**vha-2 (V-type proton ATPase 16 kDa proteolipid subunit c 3) in Caenorhabditis elegans**

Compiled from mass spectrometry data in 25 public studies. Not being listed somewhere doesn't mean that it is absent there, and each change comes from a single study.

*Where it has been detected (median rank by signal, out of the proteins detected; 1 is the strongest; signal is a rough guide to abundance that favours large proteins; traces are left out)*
- intestine [rank 190 of 2100 (1 study)]
- adult worm [rank 230 of 2100 (1 study)]
- whole body [rank 500 of 4900 (4 studies, 270 to 730)]
- larva [rank 430 of 3300 (1 study)]
- whole animal [rank 560 of 5000 (3 studies, 520 to 1400)]
- L4 larva [rank 330 of 1700 (1 study)]
- whole organism [rank 610 of 4500 (5 studies, 190 to 1700)]
- dauer larva [rank 540 of 3100 (1 study)]
- young adult [rank 630 of 3200 (2 studies, 420 to 850)]
- whole body (Caenorhabditis elegans with Salmonella enterica) [rank 220 of 320 (1 study)]
- whole worm [rank 650 of 1400 (1 study)]
- germline [rank 480 of 720 (1 study)]
- gonad [rank 1300 of 2500 (1 study)]

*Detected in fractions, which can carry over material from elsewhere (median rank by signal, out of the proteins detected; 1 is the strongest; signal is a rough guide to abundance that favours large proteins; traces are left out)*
- whole-animal lysate, insoluble fraction [rank 150 of 2700 (1 study)]
- whole animal, insoluble fraction [rank 760 of 3900 (1 study)]
- whole animal, polysomes [rank 800 of 2900 (1 study)]

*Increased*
- mobility class C vs mobility class B — single whole aged Caenorhabditis elegans worms — 2.4× (n=10)
- day 15 vs day 1 of adulthood, wild type — whole adult C. elegans worms — 2.4× (n=4)
- tif-1A RNAi vs control RNAi at adult day 12 — whole adult Caenorhabditis elegans worms fed E. coli HT115 — 1.5× (n=5)

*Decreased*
- added Sip1 vs no added chaperone — soluble fraction of lysate from non-synchronized hsp-17 deletion Caenorhabditis elegans heated at 37 °C — 2.3× (n=4)
- added Sip1 vs no added chaperone — insoluble fraction of lysate from non-synchronized hsp-17 deletion Caenorhabditis elegans heated at 37 °C — 5.3× (n=4)
- daf-2(e1370) vs wild type, both at day 15 of adulthood — whole adult C. elegans worms — 2× (n=4)

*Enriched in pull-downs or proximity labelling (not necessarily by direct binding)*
- SUTU-7::TurboID pull-down vs rab-3 promoter TurboID control pull-down — streptavidin pull-downs from whole-worm lysates of Caenorhabditis elegans — 4.7× (n=3)
- ENDU-2::EGFP pull-down vs control pull-down — anti-GFP immunoprecipitates from Caenorhabditis elegans animals — 6.2× (n=2)

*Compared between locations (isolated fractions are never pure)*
- gonad vs intestine, single-worm tissue — Caenorhabditis elegans — 19× lower (n=6)
- gonad vs intestine, tissue pooled from five worms — Caenorhabditis elegans — 32× lower (n=4)
- gonad vs intestine — Caenorhabditis elegans — 22× lower (n=3)